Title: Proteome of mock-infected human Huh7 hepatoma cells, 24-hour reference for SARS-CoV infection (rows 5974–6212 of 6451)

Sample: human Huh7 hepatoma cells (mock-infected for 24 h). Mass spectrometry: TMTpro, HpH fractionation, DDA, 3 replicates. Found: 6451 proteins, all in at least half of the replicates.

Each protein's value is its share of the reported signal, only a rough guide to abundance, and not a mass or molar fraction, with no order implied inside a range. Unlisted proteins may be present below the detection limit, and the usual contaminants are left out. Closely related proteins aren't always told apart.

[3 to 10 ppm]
gene_name,description
ABCD4,Lysosomal cobalamin transporter ABCD4
ABR,Active breakpoint cluster region-related protein
ACOX2,Peroxisomal acyl-coenzyme A oxidase 2
AFG1L,AFG1-like ATPase
ALKBH1,Nucleic acid dioxygenase ALKBH1
AMMECR1L,AMMECR1-like protein
AP5B1,AP-5 complex subunit beta-1
APC,Adenomatous polyposis coli protein
ARB2A,Cotranscriptional regulator ARB2A
ARHGEF5,Rho guanine nucleotide exchange factor 5
B3GNT8,"UDP-GlcNAc:betaGal beta-1,3-N-acetylglucosaminyltransferase 8"
BANP,Protein BANP
BCL7C,B-cell CLL/lymphoma 7 protein family member C
BICRA,BRD4-interacting chromatin-remodeling complex-associated protein
BPGM,Bisphosphoglycerate mutase
C5orf22,UPF0489 protein C5orf22
CALCOCO1,Calcium-binding and coiled-coil domain-containing protein 1
CAMLG,Guided entry of tail-anchored proteins factor CAMLG
CAMSAP3,Calmodulin-regulated spectrin-associated protein 3
CBL,E3 ubiquitin-protein ligase CBL
CD14,Monocyte differentiation antigen CD14
CDK16,Cyclin-dependent kinase 16
CENPK,Centromere protein K
CENPT,Centromere protein T
CENPU,Centromere protein U
CEP250,Centrosome-associated protein CEP250
CHML,Rab proteins geranylgeranyltransferase component A 2
CIAO2A,Cytosolic iron-sulfur assembly component 2A
CLASRP,CLK4-associating serine/arginine rich protein
CLN6,Ceroid-lipofuscinosis neuronal protein 6
COL6A1,Collagen alpha-1(VI) chain
COX10,"Protoheme IX farnesyltransferase, mitochondrial"
CPE,Carboxypeptidase E
CSNK1E,Casein kinase I isoform epsilon
CTAGE1,cTAGE family member 2
CTSF,Cathepsin F
CYP1A1,Cytochrome P450 1A1
CYP3A5,Cytochrome P450 3A5
DCAF6,DDB1- and CUL4-associated factor 6
DENND1A,DENN domain-containing protein 1A
DEPTOR,DEP domain-containing mTOR-interacting protein
DGLUCY,"D-glutamate cyclase, mitochondrial"
DICER1,Endoribonuclease Dicer
DOCK8,Dedicator of cytokinesis protein 8
DTNBP1,Dysbindin
DUSP11,RNA/RNP complex-1-interacting phosphatase
DUSP6,Dual specificity protein phosphatase 6
EDRF1,Erythroid differentiation-related factor 1
ELF2,ETS-related transcription factor Elf-2
EPB41L4B,Band 4.1-like protein 4B
ETV6,Transcription factor ETV6
FADD,FAS-associated death domain protein
FAM185A,Protein FAM185A
FAM241A,Uncharacterized protein FAM241A
FAM50B,Protein FAM50B
FHL3,Four and a half LIM domains protein 3
FIRRM,FIGNL1-interacting regulator of recombination and mitosis
GBP1,Guanylate-binding protein 1
GCNT2,"N-acetyllactosaminide beta-1,6-N-acetylglucosaminyl-transferase"
GDPD3,Lysophospholipase D GDPD3
GNB4,Guanine nucleotide-binding protein subunit beta-4
GPN1,GPN-loop GTPase 1
GRAMD4,GRAM domain-containing protein 4
GREB1,Protein GREB1
GSTA4,Glutathione S-transferase A4
GTSE1,G2 and S phase-expressed protein 1
GYG2,Glycogenin-2
GZF1,GDNF-inducible zinc finger protein 1
HDAC8,Histone deacetylase 8
HELZ2,3'-5' exoribonuclease HELZ2
HOMER1,Homer protein homolog 1
HSP90AA2P,Heat shock protein HSP 90-alpha A2
IFI30,Gamma-interferon-inducible lysosomal thiol reductase
IFI35,Interferon-induced 35 kDa protein
IMUP,Immortalization up-regulated protein
INO80C,INO80 complex subunit C
INPP4A,Inositol polyphosphate-4-phosphatase type I A
INTS15,Integrator complex subunit 15
KANSL2,KAT8 regulatory NSL complex subunit 2
KDM2B,Lysine-specific demethylase 2B
KDM6B,Lysine-specific demethylase 6B
KLHDC8B,Kelch domain-containing protein 8B
LAPTM4A,Lysosomal-associated transmembrane protein 4A
LDB1,LIM domain-binding protein 1
LRCH1,Leucine-rich repeat and calponin homology domain-containing protein 1
LRRC8C,Volume-regulated anion channel subunit LRRC8C
MACROD1,ADP-ribose glycohydrolase MACROD1
MADD,MAP kinase-activating death domain protein
MAFG,Transcription factor MafG
MAPK7,Mitogen-activated protein kinase 7
MAPRE3,Microtubule-associated protein RP/EB family member 3
MED13,Mediator of RNA polymerase II transcription subunit 13
MED22,Mediator of RNA polymerase II transcription subunit 22
MEMO1,Protein MEMO1
MERTK,Tyrosine-protein kinase Mer
METTL25,Probable methyltransferase-like protein 25
MICB,MHC class I polypeptide-related sequence B
MOCS2,Molybdopterin synthase catalytic subunit
MOSPD1,Motile sperm domain-containing protein 1
MRGBP,MRG/MORF4L-binding protein
MRPS21,Small ribosomal subunit protein bS21m
MTERF4,"Transcription termination factor 4, mitochondrial"
MTNAP1,Mitochondrial nucleoid-associated protein 1
MTRF1,"Peptide chain release factor 1, mitochondrial"
MX2,Interferon-induced GTP-binding protein Mx2
NAT1,Arylamine N-acetyltransferase 1
NCBP2AS2,Protein NCBP2AS2
NCOA3,Nuclear receptor coactivator 3
NCOA4,Nuclear receptor coactivator 4
NECAP1,Adaptin ear-binding coat-associated protein 1
NEDD1,Protein NEDD1
NFKBIL1,NF-kappa-B inhibitor-like protein 1
NOL4L,Nucleolar protein 4-like
NOS1AP,Carboxyl-terminal PDZ ligand of neuronal nitric oxide synthase protein
NOTCH2,Neurogenic locus notch homolog protein 2
NR2C2,Nuclear receptor subfamily 2 group C member 2
NSUN6,tRNA (cytosine(72)-C(5))-methyltransferase NSUN6
NUDT8,Mitochondrial coenzyme A diphosphatase NUDT8
ORMDL3,ORM1-like protein 3
PALMD,Palmdelphin
PANK3,Pantothenate kinase 3
PAQR7,Membrane progestin receptor alpha
PCDH1,Protocadherin-1
PFKFB2,"6-phosphofructo-2-kinase/fructose-2,6-bisphosphatase 2"
PFKFB3,"6-phosphofructo-2-kinase/fructose-2,6-bisphosphatase 3"
PHC3,Polyhomeotic-like protein 3
PHLDB3,Pleckstrin homology-like domain family B member 3
PIK3CA,"Phosphatidylinositol 4,5-bisphosphate 3-kinase catalytic subunit alpha isoform"
PLD2,Phospholipase D2
PLEKHA1,Pleckstrin homology domain-containing family A member 1
PLPP6,Polyisoprenoid diphosphate/phosphate phosphohydrolase PLPP6
PLXNC1,Plexin-C1
POMGNT2,"Protein O-linked-mannose beta-1,4-N-acetylglucosaminyltransferase 2"
PPP1R12B,Protein phosphatase 1 regulatory subunit 12B
PPP1R13L,RelA-associated inhibitor
PPP1R3D,Protein phosphatase 1 regulatory subunit 3D
PPP3CB,Serine/threonine-protein phosphatase 2B catalytic subunit beta isoform
PPP3CC,Serine/threonine-protein phosphatase 2B catalytic subunit gamma isoform
RANBP10,Ran-binding protein 10
RBMS2,"RNA-binding motif, single-stranded-interacting protein 2"
RBMY1C,"RNA-binding motif protein, Y chromosome, family 1 member C"
RILPL1,RILP-like protein 1
RMI1,RecQ-mediated genome instability protein 1
RNF169,E3 ubiquitin-protein ligase RNF169
RPP25,Ribonuclease P protein subunit p25
RRN3,RNA polymerase I-specific transcription initiation factor RRN3
RUNDC1,RUN domain-containing protein 1
S100A16,Protein S100-A16
SH3PXD2A,SH3 and PX domain-containing protein 2A
SHROOM1,Protein Shroom1
SLC25A26,Mitochondrial S-adenosylmethionine carrier protein
SLC35A5,UDP-sugar transporter protein SLC35A5
SLC38A6,Solute carrier family 38 member 6
SLC7A1,High affinity cationic amino acid transporter 1
SMIM7,Small integral membrane protein 7
SNUPN,Snurportin-1
SNX11,Sorting nexin-11
SOX17,Transcription factor SOX-17
SP140L,Nuclear body protein SP140-like protein
SPC25,Kinetochore protein Spc25
SPTLC2,Serine palmitoyltransferase 2
SRXN1,Sulfiredoxin-1
ST3GAL1,"CMP-N-acetylneuraminate-beta-galactosamide-alpha-2,3-sialyltransferase 1"
SUPT20H,Transcription factor SPT20 homolog
TASP1,Threonine aspartase 1
TBCEL,Tubulin-specific chaperone cofactor E-like protein
TEAD1,Transcriptional enhancer factor TEF-1
TJAP1,Tight junction-associated protein 1
TMC6,Transmembrane channel-like protein 6
TMC7,Transmembrane channel-like protein 7
TMED8,Protein TMED8
TMEM128,Transmembrane protein 128
TMEM167A,Protein kish-A
TMEM222,Transmembrane protein 222
TMEM248,Transmembrane protein 248
TRAPPC11,Trafficking protein particle complex subunit 11
TSEN2,tRNA-splicing endonuclease subunit Sen2
TTC14,Tetratricopeptide repeat protein 14
TTC21B,Tetratricopeptide repeat protein 21B
TTC7A,Tetratricopeptide repeat protein 7A
TUBAL3,Tubulin alpha chain-like 3
TUBB1,Tubulin beta-1 chain
VLDLR,Very low-density lipoprotein receptor
VNN2,Pantetheine hydrolase VNN2
ZBTB8OS,Protein archease
ZDHHC6,Palmitoyltransferase ZDHHC6
ZDHHC7,Palmitoyltransferase ZDHHC7
ZHX3,Zinc fingers and homeoboxes protein 3
ZNF14,Zinc finger protein 14
ZNF219,Zinc finger protein 219
ZNF552,Zinc finger protein 552
ZNF609,Zinc finger protein 609
ZNF652,Zinc finger protein 652
ZNF655,Zinc finger protein 655
ZNF668,Zinc finger protein 668
ZNF670,Zinc finger protein 670
ZNF689,Zinc finger protein 689
ZNFX1,NFX1-type zinc finger-containing protein 1

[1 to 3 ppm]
gene,name
ABCG2,Broad substrate specificity ATP-binding cassette transporter ABCG2
APBB1IP,Amyloid beta A4 precursor protein-binding family B member 1-interacting protein
ARFGEF3,Brefeldin A-inhibited guanine nucleotide-exchange protein 3
ATF7,Cyclic AMP-dependent transcription factor ATF-7
CCDC71,Coiled-coil domain-containing protein 71
CENPI,Centromere protein I
CLK1,Dual specificity protein kinase CLK1
CROT,Peroxisomal carnitine O-octanoyltransferase
EDEM1,ER degradation-enhancing alpha-mannosidase-like protein 1
FPGS,"Folylpolyglutamate synthase, mitochondrial"
GALC,Galactocerebrosidase
GIT2,ARF GTPase-activating protein GIT2
GPBP1L1,Vasculin-like protein 1
GPRIN3,G protein-regulated inducer of neurite outgrowth 3
KDSR,3-ketodihydrosphingosine reductase
KLHL25,Kelch-like protein 25
LIPG,Endothelial lipase
MAZ,Myc-associated zinc finger protein
MBIP,MAP3K12-binding inhibitory protein 1
NCKAP5L,Nck-associated protein 5-like
NR2F2,COUP transcription factor 2
PANK2,"Pantothenate kinase 2, mitochondrial"
PDGFRA,Platelet-derived growth factor receptor alpha
RAB31,Ras-related protein Rab-31
RAB3C,Ras-related protein Rab-3C
RALGAPA1,Ral GTPase-activating protein subunit alpha-1
RAPGEF6,Rap guanine nucleotide exchange factor 6
RCOR2,REST corepressor 2
RHOC,Rho-related GTP-binding protein RhoC
SCAPER,S phase cyclin A-associated protein in the endoplasmic reticulum
SLC2A4,"Solute carrier family 2, facilitated glucose transporter member 4"
SPRY4,Protein sprouty homolog 4
STK39,STE20/SPS1-related proline-alanine-rich protein kinase
TDRD3,Tudor domain-containing protein 3
TSC22D1,TSC22 domain family protein 1
TTF1,Transcription termination factor 1
TWNK,Twinkle mtDNA helicase
TXNDC15,Thioredoxin domain-containing protein 15
UBTD1,Ubiquitin domain-containing protein 1
VPS8,Vacuolar protein sorting-associated protein 8 homolog
WASHC2C,WASH complex subunit 2C